C01G6.3, Lipoprotein in Caenorhabditis elegans

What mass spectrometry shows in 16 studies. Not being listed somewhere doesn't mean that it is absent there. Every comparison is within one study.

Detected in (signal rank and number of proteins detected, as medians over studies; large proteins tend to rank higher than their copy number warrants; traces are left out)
• embryo | #280 of 1900 (1 study)
• whole organism | #1000 of 3700 (6 studies, 280 to 1800)
• whole worm | #850 of 1400 (1 study)
• whole body | #2000 of 4900 (4 studies, 600 to 3100)
• whole animal | #4000 of 6000 (1 study)

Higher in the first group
• adult day 5 vs adult day 1 [single whole adult Caenorhabditis elegans worms]: 1.9× (n=11)
• day 6 vs day 0, wild type [insoluble protein aggregates from Caenorhabditis elegans]: 3.2× (n=3)
• ufd-3 mutant vs wild type [whole Caenorhabditis elegans worms]: 4.2× (n=3)
• day 5 vs day 1 of adulthood, wild type [whole adult C. elegans worms]: 4.1× (n=4)
• day 15 vs day 1 of adulthood, wild type [whole adult C. elegans worms]: 4.1× (n=4)
• ncl-1 RNAi vs control RNAi at adult day 2 [whole adult Caenorhabditis elegans worms fed E. coli HT115]: 2.7× (n=5)
• adult day 12 vs adult day 2, both control RNAi [whole adult Caenorhabditis elegans worms fed E. coli HT115]: 6.4× (n=5)
• cisplatin (300 ug/ml, 6 h) vs untreated, in sek-1 mutants [1-day-old adult Caenorhabditis elegans sek-1 mutant worms]: 3.3× (n=4)

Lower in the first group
• tif-1A RNAi vs control RNAi at adult day 12 [whole adult Caenorhabditis elegans worms fed E. coli HT115]: 2.4× (n=5)

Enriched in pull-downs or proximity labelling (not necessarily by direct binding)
• GCN-1 pull-down vs N2 control [GFP-Trap pull-downs from Caenorhabditis elegans]: quantified only in GCN-1 IP (n=3)
• mCherry::DRSH-1 pull-down vs wild-type control pull-down [anti-RFP pull-downs from gravid adult Caenorhabditis elegans]: 2.2× (n=4)